BT_3364 (Tyrosine protein kinase, active site) in Bacteroides thetaiotaomicron

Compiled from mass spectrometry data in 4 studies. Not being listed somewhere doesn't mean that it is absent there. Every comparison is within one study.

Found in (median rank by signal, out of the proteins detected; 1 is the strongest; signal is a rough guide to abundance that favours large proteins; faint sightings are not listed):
* cultured cells (Bacteroides thetaiotaomicron with Agathobacter rectalis)  no. 990 of 2000 (1 study)
* cultured cells  no. 1300 of 2100 (2 studies, 1000 to 1500)

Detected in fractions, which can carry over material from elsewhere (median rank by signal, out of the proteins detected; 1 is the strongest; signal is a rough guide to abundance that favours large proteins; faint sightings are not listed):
* cultured cells, membranes  no. 600 of 3200 (1 study)

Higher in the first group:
* Bacteroides thetaiotaomicron VPI-5482 cultures in minimal medium | mucin vs glucose as sole carbon source | 2.9x (n=3)